Title: Protein gone early (goe), Drosophila melanogaster

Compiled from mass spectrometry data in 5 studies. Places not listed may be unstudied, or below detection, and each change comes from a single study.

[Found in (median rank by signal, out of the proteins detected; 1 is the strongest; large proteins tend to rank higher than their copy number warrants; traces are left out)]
* head: no. 1500 of 5300 (3 studies, 1300 to 1600)
* prepupa: no. 3100 of 6900 (1 study)
* larva: no. 2900 of 5000 (1 study)

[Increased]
* POLγ exonuclease-deficient mtDNA mutator vs tamas wild-type control, in fat body of third instar Drosophila melanogaster larvae: 1.9x (n=4)